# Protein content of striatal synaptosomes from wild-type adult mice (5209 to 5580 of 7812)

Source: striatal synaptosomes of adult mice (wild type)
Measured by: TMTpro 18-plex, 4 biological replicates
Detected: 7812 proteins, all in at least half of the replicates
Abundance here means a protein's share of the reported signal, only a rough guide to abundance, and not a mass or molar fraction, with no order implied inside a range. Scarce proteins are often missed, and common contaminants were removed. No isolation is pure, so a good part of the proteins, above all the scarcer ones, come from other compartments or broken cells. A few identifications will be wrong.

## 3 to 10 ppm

| Gene | Protein | Annotated in |
| --- | --- | --- |
| 1700025G04Rik | RIKEN cDNA 1700025G04 gene |  |
| 2410002F23Rik | RIKEN cDNA 2410002F23 gene |  |
| Aatk | Serine/threonine-protein kinase LMTK1 | membrane and cytoplasm |
| Actmap | Actin maturation protease | cytoplasm |
| Acvr1b | Activin receptor type-1B | cell membrane |
| Acvr1c | Activin receptor type-1C | cell membrane |
| Adrb1 | Beta-1 adrenergic receptor | cell membrane and early endosome |
| Agbl4 | Cytosolic carboxypeptidase 6 | cytoplasm and cytosol |
| Anapc2 | Anaphase-promoting complex subunit 2 |  |
| Ankrd13d | Ankyrin repeat domain-containing protein 13D | cell membrane and late endosome |
| Ankrd44 | Serine/threonine-protein phosphatase 6 regulatory ankyrin repeat subunit B |  |
| Apbb2 | Amyloid beta precursor protein binding family B member 2 | endoplasmic reticulum and Golgi |
| Aqp1 | Aquaporin-1 | cell membrane |
| Arglu1 | Arginine and glutamate-rich protein 1 | nucleus and chromosome |
| Arl1 | ADP-ribosylation factor-like protein 1 | Golgi and membrane |
| As3mt | Arsenite methyltransferase | cytoplasm and cytosol |
| Ate1 | Arginyl-tRNA--protein transferase 1 | nucleus and cytoplasm |
| Atg4c | Cysteine protease ATG4C | cytoplasm |
| Atp8b5 | Phospholipid-transporting ATPase FetA | cytoplasmic vesicle and secretory vesicle |
| Atrnl1 | Attractin-like protein 1 | cell membrane |
| B4galnt1 | Beta-1,4 N-acetylgalactosaminyltransferase 1 | Golgi |
| Baalc | Brain and acute leukemia cytoplasmic protein | cytoplasm and synapse |
| Bag1 | BAG family molecular chaperone regulator 1 | nucleus and cytoplasm |
| Bag2 | BAG family molecular chaperone regulator 2 |  |
| Bak1 | Bcl-2 homologous antagonist/killer | mitochondrion |
| Bicd1 | Protein bicaudal D homolog 1 | Golgi |
| Bicd2 | Protein bicaudal D homolog 2 | Golgi and cytoplasm |
| Bloc1s2 | Biogenesis of lysosome-related organelles complex 1 subunit 2 | cytoplasm and cytoskeleton |
| Borcs8 | BLOC-1-related complex subunit 8 | lysosome |
| C1ql2 | Complement C1q-like protein 2 | secreted |
| C1qtnf5 | Complement C1q tumor necrosis factor-related protein 5 | secreted |
| Cables2 | CDK5 and ABL1 enzyme substrate 2 |  |
| Cacfd1 | Calcium channel flower homolog | cell membrane and vesicle |
| Cachd1 | VWFA and cache domain-containing protein 1 | membrane |
| Cacna1i | Voltage-dependent T-type calcium channel subunit alpha |  |
| Cald1 | Caldesmon 1 |  |
| Capn7 | Calpain-7 | nucleus |
| Card10 | Caspase recruitment domain-containing protein 10 |  |
| Ccdc9 | Coiled-coil domain-containing protein 9 |  |
| Ccs | Copper chaperone for superoxide dismutase | cytoplasm |
| Cd63 | CD63 antigen | cell membrane and lysosome |
| Cdan1 | Codanin-1 | cytoplasm and nucleus |
| Cdc23 | Cell division cycle protein 23 homolog |  |
| Cdc27 | Cell division cycle protein 27 homolog | nucleus and cytoplasm |
| Cdh18 | Cadherin 18 |  |
| Cdr2l | Cerebellar degeneration-related protein 2-like |  |
| Cenpv | Centromere protein V | chromosome and centromere |
| Cep97 | Centrosomal protein of 97 kDa | cytoplasm and cytoskeleton |
| Cetn1 | Centrin-1 | cytoplasm and cytoskeleton |
| Chd3 | DNA helicase |  |
| Cherp | Calcium homeostasis endoplasmic reticulum protein | cytoplasm and perinuclear region |
| Chrna4 | Neuronal acetylcholine receptor subunit alpha-4 | synaptic cell membrane and cell membrane |
| Ciao1 | Probable cytosolic iron-sulfur protein assembly protein CIAO1 | cytoplasm |
| Clcn2 | Chloride channel protein 2 | cell membrane and myelin membrane |
| Clns1a | Methylosome subunit pICln | cytoplasm and cytosol |
| Cmc1 | COX assembly mitochondrial protein homolog | mitochondrion |
| Cmip | C-Maf-inducing protein | nucleus and cytoplasm |
| Cnot10 | CCR4-NOT transcription complex subunit 10 | cytoplasm and nucleus |
| Cnot4 | CCR4-NOT transcription complex subunit 4 | cytoplasm and nucleus |
| Cobl | Protein cordon-bleu | cell membrane and cytoplasm |
| Coch | Cochlin | secreted and extracellular space |
| Commd7 | COMM domain-containing protein 7 | cytoplasmic vesicle |
| Copz1 | Coatomer subunit zeta-1 | cytoplasm and Golgi |
| Coq4 | Ubiquinone biosynthesis protein COQ4 homolog, mitochondrial | mitochondrion |
| Cpa3 | Mast cell carboxypeptidase A | cytoplasmic vesicle and secretory vesicle |
| Csmd3 | CUB and sushi domain-containing protein 3 |  |
| Ctdsp1 | Carboxy-terminal domain RNA polymerase II polypeptide A small phosphatase 1 | nucleus |
| Ctif | CBP80/20-dependent translation initiation factor | cytoplasm and perinuclear region |
| Cyp20a1 | Cytochrome P450 20A1 | membrane |
| Cyp4x1 | Cytochrome P450 4X1 | endoplasmic reticulum and microsome membrane |
| Ddr1 | Epithelial discoidin domain-containing receptor 1 | cell membrane |
| Ddrgk1 | DDRGK domain-containing protein 1 | endoplasmic reticulum |
| Ddx42 | ATP-dependent RNA helicase DDX42 | cytoplasm and nucleus |
| Dek | Protein DEK | nucleus |
| Dennd5a | DENN domain-containing protein 5A | Golgi |
| Dennd6a | Protein DENND6A | recycling endosome and cytoplasm |
| Dkc1 | H/ACA ribonucleoprotein complex subunit DKC1 | nucleus and nucleolus |
| Dnah7b | Dynein, axonemal, heavy chain 7B |  |
| Dner | Delta and Notch-like epidermal growth factor-related receptor | cell membrane |
| Dock11 | Dedicator of cytokinesis protein 11 |  |
| Dync2i2 | Cytoplasmic dynein 2 intermediate chain 2 | cytoplasm and cytoskeleton |
| Dzip1 | Cilium assembly protein DZIP1 | cytoplasm and cytoskeleton |
| Ece1 | Endothelin-converting enzyme 1 | cell membrane |
| Eef1akmt1 | EEF1A lysine methyltransferase 1 | cytoplasm |
| Eef1akmt2 | EEF1A lysine methyltransferase 2 | cytoplasm and nucleus |
| Eeig2 | EEIG family member 2 |  |
| EG667568 | EG667568 protein |  |
| Eif2a | Eukaryotic translation initiation factor 2A |  |
| Eif2b4 | Translation initiation factor eIF2B subunit delta | cytoplasm and cytosol |
| Elapor1 | Endosome/lysosome-associated apoptosis and autophagy regulator 1 | cell membrane and late endosome membrane |
| Enpp2 | Autotaxin | secreted |
| Epg5 | Ectopic P granules protein 5 homolog | cytoplasm and perinuclear region |
| Erbb4 | Receptor tyrosine-protein kinase erbB-4 | cell membrane and nucleus |
| F11r | Junctional adhesion molecule A | cell junction and tight junction |
| Faim | Fas apoptotic inhibitory molecule 1 | cytoplasm |
| Fam110b | Protein FAM110B | cytoplasm and cytoskeleton |
| Fam120b | Constitutive coactivator of peroxisome proliferator-activated receptor gamma | nucleus |
| Fam50b | Protein FAM50B |  |
| Fbrsl1 | Fibrosin-like 1 |  |
| Fkbpl | FK506-binding protein-like |  |
| Fndc3a | Fibronectin type-III domain-containing protein 3A | Golgi |
| Fuca1 | Tissue alpha-L-fucosidase | lysosome |
| Fut9 | 4-galactosyl-N-acetylglucosaminide 3-alpha-L-fucosyltransferase 9 | Golgi |
| Fzd2 | Frizzled-2 | membrane and cell membrane |
| Gab2 | GRB2-associated-binding protein 2 | cytoplasm and cell membrane |
| gag | Gag protein |  |
| Gan | Gigaxonin | cytoplasm and cytoskeleton |
| Garem1 | GRB2-associated and regulator of MAPK protein |  |
| Gemin5 | Gem-associated protein 5 | nucleus and nucleoplasm |
| Gfus | GDP-L-fucose synthase |  |
| Ggt1 | Glutathione hydrolase 1 proenzyme | cell membrane |
| Glipr2 | Golgi-associated plant pathogenesis-related protein 1 | Golgi |
| Glmn | Glomulin |  |
| Gm20521 | Predicted gene 20521 |  |
| Gm28036 | Cysteine desulfurase |  |
| Gm45861 | Predicted gene 45861 |  |
| Gm49711 | Predicted gene, 49711 |  |
| Gm5124 | EG331392 protein |  |
| Gpat4 | Glycerol-3-phosphate acyltransferase 4 | endoplasmic reticulum |
| Gpr17 | Uracil nucleotide/cysteinyl leukotriene receptor | cell membrane |
| Gpr52 | G-protein coupled receptor 52 | cell membrane |
| Gpr88 | G protein-coupled receptor 88 | cell membrane and cell projection |
| Gramd1a | Protein Aster-A | endoplasmic reticulum and cell membrane |
| Grid2ip | Delphilin | postsynaptic cell membrane and cell projection |
| Grip2 | Glutamate receptor-interacting protein 2 |  |
| H2az1 | Histone H2A.Z | nucleus and chromosome |
| Hdac4 | Histone deacetylase 4 | nucleus and cytoplasm |
| Hdac5 | Histone deacetylase 5 | nucleus and cytoplasm |
| Hddc2 | 5'-deoxynucleotidase HDDC2 |  |
| Heatr5a | HEAT repeat-containing protein 5A |  |
| Herc2 | E3 ubiquitin-protein ligase HERC2 | cytoplasm and cytoskeleton |
| Hhatl | Protein-cysteine N-palmitoyltransferase HHAT-like protein | endoplasmic reticulum |
| Hmgb3 | High mobility group protein B3 | nucleus and chromosome |
| Hmgn1 | Non-histone chromosomal protein HMG-14 | nucleus and cytoplasm |
| Hrh3 | Histamine H3 receptor | cell membrane |
| Hypk | Huntingtin-interacting protein K | nucleus and cytoplasm |
| Iap | IgE-binding protein |  |
| Ids | Iduronate 2-sulfatase | lysosome |
| Ifngr1 | Interferon gamma receptor 1 | cell membrane |
| Igf2r | Cation-independent mannose-6-phosphate receptor | Golgi and endosome membrane |
| Igsf1 | Immunoglobulin superfamily member 1 | membrane and secreted |
| Il6st | Interleukin-6 receptor subunit beta | cell membrane |
| Ilkap | Integrin-linked kinase-associated serine/threonine phosphatase 2C | cytoplasm |
| Inpp4b | Type II inositol 3,4-bisphosphate 4-phosphatase |  |
| Inpp5k | Inositol polyphosphate 5-phosphatase K | endoplasmic reticulum and cytoplasm |
| Inppl1 | Phosphatidylinositol 3,4,5-trisphosphate 5-phosphatase 2 | cytoplasm and cytosol |
| Insrr | Insulin receptor-related protein | membrane |
| Ipo11 | Importin-11 | cytoplasm and nucleus |
| Iqgap2 | Ras GTPase-activating-like protein IQGAP2 |  |
| Jak1 | Tyrosine-protein kinase JAK1 | endomembrane system |
| Jmy | Junction-mediating and -regulatory protein | nucleus and cytoplasmic vesicle |
| Kank4 | KN motif and ankyrin repeat domain-containing protein 4 | cytoplasm |
| Kbtbd2 | MKIAA1489 protein |  |
| Kbtbd6 | BTB domain-containing protein |  |
| Kcnk2 | Potassium channel subfamily K member 2 | cell membrane and cell projection |
| Khk | Ketohexokinase |  |
| Klhl22 | Kelch-like protein 22 | cytoplasm and cytosol |
| Klhl3 | Kelch-like protein 3 | cytoplasm and cytosol |
| Kndc1 | Kinase non-catalytic C-lobe domain-containing protein 1 | cell projection and dendrite |
| L3mbtl3 | Lethal(3)malignant brain tumor-like protein 3 | nucleus |
| Lama3 | Laminin subunit alpha-3 | secreted and extracellular space |
| Lbr | Delta(14)-sterol reductase LBR | nucleus and cytoplasm |
| Lgals1 | Galectin-1 | secreted and extracellular space |
| Lgr4 | Leucine-rich repeat-containing G-protein coupled receptor 4 | cell membrane |
| Lhfpl3 | LHFPL tetraspan subfamily member 3 protein |  |
| Lhfpl4 | LHFPL tetraspan subfamily member 4 protein | cell projection and dendrite |
| Lhpp | Phospholysine phosphohistidine inorganic pyrophosphate phosphatase | cytoplasm and nucleus |
| Lias | Lipoyl synthase, mitochondrial | mitochondrion |
| Lifr | Leukemia inhibitory factor receptor | cell membrane and secreted |
| Lmf1 | Lipase maturation factor 1 | endoplasmic reticulum |
| Lrfn2 | Leucine-rich repeat and fibronectin type-III domain-containing protein 2 | membrane and synapse |
| Lrfn5 | Leucine-rich repeat and fibronectin type-III domain-containing protein 5 | membrane |
| Lrrc49 | Leucine-rich repeat-containing protein 49 | cytoplasm and cytoskeleton |
| Lrrk1 | Leucine-rich repeat serine/threonine-protein kinase 1 | cytoplasm and cell membrane |
| Lrtm2 | Leucine-rich repeat and transmembrane domain-containing protein 2 | membrane |
| Lsm8 | U6 snRNA-associated Sm-like protein LSm8 | nucleus |
| Luc7l2 | Putative RNA-binding protein Luc7-like 2 | nucleus and nucleoplasm |
| Luzp2 | Leucine zipper protein 2 | secreted |
| Macroh2a1 | Core histone macro-H2A.1 | nucleus and chromosome |
| Maea | E3 ubiquitin-protein transferase MAEA | cytoplasm and nucleus |
| Man1a2 | Mannosyl-oligosaccharide 1,2-alpha-mannosidase IB | Golgi |
| Man2b1 | Lysosomal alpha-mannosidase | lysosome |
| Map3k7 | Mitogen-activated protein kinase kinase kinase 7 | cytoplasm and cell membrane |
| Map4k5 | Mitogen-activated protein kinase kinase kinase kinase 5 | cytoplasm |
| Mapk8ip2 | C-Jun-amino-terminal kinase-interacting protein 2 | cytoplasm |
| Mapkapk5 | MAP kinase-activated protein kinase 5 | cytoplasm and nucleus |
| Megf8 | Multiple epidermal growth factor-like domains protein 8 | membrane |
| Memo1 | Protein MEMO1 |  |
| Methig1 | Methyltransferase hypoxia-inducible domain-containing 1 |  |
| Mfge8 | Lactadherin | membrane and secreted |
| Mgat5b | Alpha-1,6-mannosylglycoprotein 6-beta-N-acetylglucosaminyltransferase B | Golgi |
| Mipol1 | Mirror-image polydactyly gene 1 protein homolog |  |
| Mob3a | MOB kinase activator 3A |  |
| Mrpl55 | Large ribosomal subunit protein mL55 | mitochondrion |
| Mrps11 | Small ribosomal subunit protein uS11m | mitochondrion |
| Mrps12 | Small ribosomal subunit protein uS12m | mitochondrion |
| Mrps14 | Small ribosomal subunit protein uS14m | mitochondrion |
| Mrps6 | Small ribosomal subunit protein bS6m | mitochondrion |
| Msi1 | RNA-binding protein Musashi homolog 1 | cytoplasm and nucleus |
| Msto1 | Protein misato homolog 1 | mitochondrion and cytoplasm |
| Mtmr10 | Myotubularin-related protein 10 |  |
| Mtss1 | Protein MTSS 1 | cytoplasm and cytoskeleton |
| Mtus2 | Microtubule-associated tumor suppressor candidate 2 homolog | cytoplasm and cytoskeleton |
| Myl4 | Myosin light chain 4 |  |
| Myo9a | Unconventional myosin-IXa | membrane and cytoplasm |
| Myrip | Rab effector MyRIP | cytoplasm and perinuclear region |
| Naa16 | N-alpha-acetyltransferase 16, NatA auxiliary subunit |  |
| Naaa | N-acylethanolamine-hydrolyzing acid amidase | lysosome and membrane |
| Nanp | N-acylneuraminate-9-phosphatase |  |
| Nasp | Nuclear autoantigenic sperm protein | cytoplasm and nucleus |
| Ncbp2 | Nuclear cap-binding protein subunit 2 | nucleus and cytoplasm |
| Nenf | Neudesin | secreted and extracellular space |
| Nes | Nestin |  |
| Neurl4 | Neuralized-like protein 4 | cytoplasm and cytoskeleton |
| Nhlrc2 | NHL repeat-containing protein 2 | cytoplasm and cytosol |
| Nid2 |  |  |
| Nipbl | Nipped-B-like protein | nucleus and chromosome |
| Nme7 | Nucleoside diphosphate kinase homolog 7 | cytoplasm and cytoskeleton |
| Nrp2 | Neuropilin-2 | membrane |
| Nt5c1a | Cytosolic 5'-nucleotidase 1A | cytoplasm |
| Ntng2 | Netrin-G2 | cell membrane |
| Nudt18 | 8-oxo-dGDP phosphatase NUDT18 |  |
| Nudt7 | Peroxisomal coenzyme A diphosphatase NUDT7 | peroxisome |
| Numa1 | Nuclear mitotic apparatus protein 1 | nucleus and nucleoplasm |
| Nyap1 | Neuronal tyrosine-phosphorylated phosphoinositide-3-kinase adapter 1 |  |
| Nyap2 | Neuronal tyrosine-phosphorylated phosphoinositide-3-kinase adapter 2 |  |
| Oprm1 | Mu-type opioid receptor | cell membrane and cell projection |
| Os9 | Protein OS-9 | endoplasmic reticulum |
| Ostf1 | Osteoclast-stimulating factor 1 | cytoplasm |
| Ostm1 | Osteopetrosis-associated transmembrane protein 1 | lysosome |
| Otud4 | OTU domain-containing protein 4 | cytoplasm and nucleus |
| Otulinl | Inactive ubiquitin thioesterase OTULINL | cytoplasm and endoplasmic reticulum |
| P4ha1 | Prolyl 4-hydroxylase subunit alpha-1 | endoplasmic reticulum |
| Palm3 | Paralemmin-3 | cytoplasm and cell membrane |
| Panx1 | Pannexin-1 | cell membrane and endoplasmic reticulum |
| Pcdhga2 | MKIAA0327 splice variant 1 |  |
| Pcdhga4 | Protocadherin gamma-A4 | cell membrane |
| Pcdhga5 | Protocadherin gamma A5 |  |
| Pcdhga6 | Protocadherin gamma A6 |  |
| Pcdhgb4 | Protocadherin gamma B4 |  |
| Pcdhgb5 | Protocadherin gamma B5 |  |
| Pcf11 | Pre-mRNA cleavage complex 2 protein Pcf11 | nucleus |
| Pcyt1a | Choline-phosphate cytidylyltransferase A | cytoplasm and cytosol |
| Pcyt1b | Choline-phosphate cytidylyltransferase B | endoplasmic reticulum and cytoplasm |
| Pdcd4 | Programmed cell death protein 4 | nucleus and cytoplasm |
| Pde8a | High affinity cAMP-specific and IBMX-insensitive 3',5'-cyclic phosphodiesterase 8A |  |
| Pdlim1 | PDZ and LIM domain protein 1 | cytoplasm and cytoskeleton |
| Pds5b | Sister chromatid cohesion protein PDS5 homolog B | nucleus |
| Pex5 | Peroxisomal targeting signal 1 receptor | cytoplasm and cytosol |
| Phf5a | PHD finger-like domain-containing protein 5A | nucleus |
| Phkg1 | Phosphorylase b kinase gamma catalytic chain, skeletal muscle/heart isoform |  |
| Phospho1 | Phosphoethanolamine/phosphocholine phosphatase | extracellular vesicle |
| Phyh | Phytanoyl-CoA dioxygenase, peroxisomal | peroxisome |
| Pik3cd | Phosphatidylinositol-4,5-bisphosphate 3-kinase |  |
| Pik3r2 | Phosphatidylinositol 3-kinase regulatory subunit beta |  |
| Plekho2 | Pleckstrin homology domain-containing family O member 2 |  |
| Pofut2 | GDP-fucose protein O-fucosyltransferase 2 | endoplasmic reticulum and Golgi |
| Poldip3 | Polymerase delta-interacting protein 3 | nucleus and cytoplasm |
| Polr3a | DNA-directed RNA polymerase subunit |  |
| Ppip5k2 | Inositol hexakisphosphate and diphosphoinositol-pentakisphosphate kinase 2 | cytoplasm and cytosol |
| Ppm1m | Protein phosphatase 1M | nucleus |
| Prkra | Interferon-inducible double-stranded RNA-dependent protein kinase activator A | cytoplasm and perinuclear region |
| Psme3ip1 | PSME3-interacting protein | nucleus |
| Psmf1 | Proteasome inhibitor PI31 subunit | cytoplasm and endoplasmic reticulum |
| Ptgs1 | Prostaglandin G/H synthase 1 | microsome membrane and endoplasmic reticulum |
| Ptprt | Receptor-type tyrosine-protein phosphatase T | membrane |
| Pttg1ip | Pituitary tumor-transforming gene 1 protein-interacting protein | cell membrane and cytoplasm |
| Q8VE95 | UPF0598 protein C8orf82 homolog |  |
| Q8WUR0 | Protein C19orf12 homolog | mitochondrion and endoplasmic reticulum |
| QNG1 | Queuosine 5'-phosphate N-glycosylase/hydrolase |  |
| Qsox2 | Sulfhydryl oxidase 2 | membrane |
| Rab3il1 | Guanine nucleotide exchange factor for Rab-3A |  |
| Rab5if | GEL complex subunit OPTI | endoplasmic reticulum and mitochondrion |
| Rabif | Guanine nucleotide exchange factor MSS4 |  |
| Ralyl | RNA-binding Raly-like protein |  |
| Rfesd | Rieske domain-containing protein |  |
| Rictor | Rapamycin-insensitive companion of mTOR | cell membrane and endoplasmic reticulum |
| Riox1 | Ribosomal oxygenase 1 | nucleus and nucleolus |
| Ripor1 | Rho family-interacting cell polarization regulator 1 | cytoplasm and Golgi |
| Rnf126 | E3 ubiquitin-protein ligase RNF126 | cytoplasm and nucleus |
| Rnf20 | E3 ubiquitin-protein ligase BRE1A | nucleus |
| Rnf25 | E3 ubiquitin-protein ligase RNF25 | cytoplasm |
| Rnf40 | E3 ubiquitin-protein ligase BRE1B | nucleus |
| Rusf1 | RUS family member 1 | membrane |
| Safb2 | Scaffold attachment factor B2 | cytoplasm and nucleus |
| Sarnp | SAP domain-containing ribonucleoprotein | nucleus |
| Sdsl | Serine dehydratase-like |  |
| Seh1l | Nucleoporin SEH1 | chromosome and centromere |
| Selenot | Thioredoxin reductase-like selenoprotein T | endoplasmic reticulum |
| Sephs2 | Selenide, water dikinase 2 |  |
| Serpinb8 | Serpin B8 | cytoplasm |
| Sgpp1 | Sphingosine-1-phosphate phosphatase 1 | endoplasmic reticulum and cell membrane |
| Sh3bp4 | SH3 domain-binding protein 4 | membrane and clathrin-coated pit |
| Shd | SH2 domain-containing adapter protein D |  |
| Sike1 | Suppressor of IKBKE 1 | cytoplasm |
| Skic3 | Superkiller complex protein 3 | cytoplasm and nucleus |
| Skic8 | Superkiller complex protein 8 | nucleus and cytoplasm |
| Slc1a1 | Excitatory amino acid transporter 3 | cell membrane and apical cell membrane |
| Slc24a3 | Sodium/potassium/calcium exchanger 3 | cell membrane |
| Slc29a1 | Equilibrative nucleoside transporter 1 | basolateral cell membrane and apical cell membrane |
| Slc38a9 | Neutral amino acid transporter 9 | lysosome and late endosome membrane |
| Slc39a14 | Metal cation symporter ZIP14 | cell membrane and apical cell membrane |
| Slc6a5 | Sodium- and chloride-dependent glycine transporter 2 | cell membrane |
| Slc7a4 | Cationic amino acid transporter 4 | membrane |
| Slco3a1 | Solute carrier organic anion transporter family member 3A1 | basolateral cell membrane and apical cell membrane |
| Snrpb2 | U2 small nuclear ribonucleoprotein B'' | nucleus |
| Snx32 | Sorting nexin-32 |  |
| Sorcs1 | VPS10 domain-containing receptor SorCS1 | membrane |
| Spata13 | Spermatogenesis-associated protein 13 |  |
| Sra1 | Steroid receptor RNA activator 1 | nucleus and cytoplasm |
| Srsf10 | Serine/arginine-rich splicing factor 10 | nucleus |
| Stard7 | StAR-related lipid transfer protein 7, mitochondrial | mitochondrion |
| Stat1 | Signal transducer and activator of transcription 1 | cytoplasm and nucleus |
| Stom | Stomatin | cell membrane and cytoplasm |
| Tbc1d22b | TBC1 domain family, member 22B |  |
| Tbc1d7 | TBC1 domain family member 7 | lysosome and cytoplasmic vesicle |
| Tbl1xr1 | F-box-like/WD repeat-containing protein TBL1XR1 | nucleus |
| Tcerg1 | Transcription elongation regulator 1 | nucleus |
| Tdrd7 | Tudor domain-containing protein 7 | cytoplasm |
| Tfb1m | Dimethyladenosine transferase 1, mitochondrial | mitochondrion |
| Tgfbrap1 | Transforming growth factor-beta receptor-associated protein 1 | cytoplasm and early endosome |
| Thtpa | Thiamine-triphosphatase | cytoplasm |
| Thyn1 | Thymocyte nuclear protein 1 | nucleus |
| Timm21 | Mitochondrial import inner membrane translocase subunit Tim21 | mitochondrion |
| Tmed8 | Protein TMED8 |  |
| Tmem106b | Transmembrane protein 106B | late endosome membrane and lysosome |
| Tmem119 | Transmembrane protein 119 | cell membrane and cytoplasm |
| Tmem132e | Transmembrane protein 132E | membrane |
| Tmem147 | BOS complex subunit TMEM147 | endoplasmic reticulum and nucleus |
| Tmem151a | Transmembrane protein 151A | endoplasmic reticulum and cell projection |
| Tmem192 | Transmembrane protein 192 | lysosome and late endosome |
| Tmem63c | Osmosensitive cation channel TMEM63C | endoplasmic reticulum and cell membrane |
| Tnip1 | TNFAIP3-interacting protein 1 | cytoplasm and nucleus |
| Tpgs1 | Tubulin polyglutamylase complex subunit 1 | cytoplasm and cytoskeleton |
| Tra2a | Transformer-2 protein homolog alpha | nucleus |
| Trpm1 | Transient receptor potential cation channel subfamily M member 1 |  |
| Tsga10 | Testis-specific gene 10 protein |  |
| Tspan5 | Tetraspanin-5 | cell membrane |
| Tspyl4 | Testis-specific Y-encoded-like protein 4 |  |
| Tstd3 | Thiosulfate sulfurtransferase/rhodanese-like domain-containing protein 3 |  |
| Ttc37 | MKIAA0372 protein |  |
| Txlnb | Beta-taxilin |  |
| Uba6 |  |  |
| Ube2q2 | Ubiquitin-conjugating enzyme E2 Q2 | cytoplasm |
| Ublcp1 | Ubiquitin-like domain-containing CTD phosphatase 1 | nucleus |
| Ubr3 | E3 ubiquitin-protein ligase UBR3 | membrane |
| Ubxn7 | UBX domain-containing protein 7 |  |
| uc007fxn.1 | Trappc10 (from geneSymbol) |  |
| Uck2 | Uridine-cytidine kinase 2 |  |
| Uevld | Ubiquitin-conjugating enzyme E2 variant 3 |  |
| Ulk1 | Serine/threonine-protein kinase ULK1 | cytoplasm and cytosol |
| Ulk2 | Serine/threonine-protein kinase ULK2 | cytoplasmic vesicle membrane |
| Unc5b | Netrin receptor UNC5B | cell membrane and membrane raft |
| Urod | Uroporphyrinogen decarboxylase | cytoplasm and cytosol |
| Usp20 | Ubiquitin carboxyl-terminal hydrolase 20 | cytoplasm and endoplasmic reticulum |
| Usp30 | Ubiquitin carboxyl-terminal hydrolase 30 | mitochondrion |
| Usp33 | Ubiquitin carboxyl-terminal hydrolase 33 | cytoplasm and perinuclear region |
| Usp35 | Ubiquitin-specific peptidase 35 |  |
| Vav3 | Guanine nucleotide exchange factor VAV3 |  |
| Vkorc1l1 | Vitamin K epoxide reductase complex subunit 1-like protein 1 | endoplasmic reticulum |
| Vps37a | Vacuolar protein sorting-associated protein 37A | late endosome membrane and nucleus |
| Wdr4 | tRNA (guanine-N(7)-)-methyltransferase non-catalytic subunit WDR4 | nucleus and chromosome |
| Wdr59 | GATOR2 complex protein WDR59 | lysosome |
| Wdr81 | WD repeat-containing protein 81 | early endosome membrane and late endosome membrane |
| Wdr82 | WD repeat-containing protein 82 | nucleus and chromosome |
| Xdh | Xanthine dehydrogenase/oxidase | cytoplasm and peroxisome |
| Xpot | Exportin-T | nucleus and cytoplasm |
| Xxylt1 | Xyloside xylosyltransferase 1 | endoplasmic reticulum |
| Zdbf2 | DBF4-type zinc finger-containing protein 2 homolog |  |
| Znf598 | E3 ubiquitin-protein ligase ZNF598 | cytoplasm and cytosol |
| Zpr1 | Zinc finger protein ZPR1 | nucleus and cytoplasm |
| Zranb2 | Zinc finger Ran-binding domain-containing protein 2 | nucleus |